**DDX17 Uncharacterized protein in Cavia porcellus**

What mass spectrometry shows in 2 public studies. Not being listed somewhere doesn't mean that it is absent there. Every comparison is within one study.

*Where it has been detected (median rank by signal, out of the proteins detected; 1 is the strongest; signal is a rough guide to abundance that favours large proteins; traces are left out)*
- retina — #120 of 6600 (1 study)
- sclera — #280 of 6100 (1 study)
- choroid — #310 of 6700 (1 study)
- cochlea — #370 of 1300 (1 study)